TK1 (Thymidine kinase) in Sus scrofa [A0A286ZID2]

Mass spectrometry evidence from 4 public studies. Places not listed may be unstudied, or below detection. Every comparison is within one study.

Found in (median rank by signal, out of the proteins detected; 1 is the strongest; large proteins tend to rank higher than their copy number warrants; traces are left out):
- granulosa cells	#1000 of 3100 (1 study)
- anterior pituitary cells	#3400 of 6400 (1 study)
- pancreas	#3900 of 6000 (1 study)

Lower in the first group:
- liver of 3-day-old wild-type piglets; born to hyperglycemic mothers vs born to normoglycemic mothers: 1.7× (n=9)